# IGHV1-58 – Immunoglobulin heavy variable 1-58, Homo sapiens [A0A0C4DH39]

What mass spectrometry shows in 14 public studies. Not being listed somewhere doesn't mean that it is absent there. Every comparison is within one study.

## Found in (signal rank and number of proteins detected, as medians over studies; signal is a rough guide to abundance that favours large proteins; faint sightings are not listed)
- blood serum  rank 310 of 540 (2 studies, 280 to 350)
- blood plasma  rank 380 of 730 (4 studies, 240 to 500)
- saliva  rank 440 of 900 (1 study)
- surgical drain fluid  rank 870 of 1700 (1 study)
- tear fluid  rank 1200 of 2400 (3 studies, 1000 to 1600)
- drain fluid  rank 860 of 1200 (1 study)

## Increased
- extracellular vesicles isolated from human amniotic fluid; term vs second trimester gestation: 5.8-fold (n=6)
- serum from infants in a mother-infant cohort; 12 months of age vs 3 months of age: 2-fold (n=22)

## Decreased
- serum from human adults depleted of abundant proteins; 4 months after COVID-19 vs acute phase: 24-fold (n=16)